# LAP3 – Cytosol aminopeptidase, Macaca fascicularis [A0A2K5X7V5]

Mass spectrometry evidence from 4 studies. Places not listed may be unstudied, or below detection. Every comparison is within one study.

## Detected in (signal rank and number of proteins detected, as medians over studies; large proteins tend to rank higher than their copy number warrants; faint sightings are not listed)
- sperm: rank 64 of 1500 (1 study)
- spinal cord: rank 150 of 5200 (1 study)
- liver: rank 210 of 4300 (1 study)
- cerebral cortex: rank 350 of 5300 (1 study)

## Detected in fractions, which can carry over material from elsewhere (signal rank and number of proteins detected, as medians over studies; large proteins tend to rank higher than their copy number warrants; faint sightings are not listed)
- cerebral cortex, synaptosomes: rank 810 of 7900 (1 study)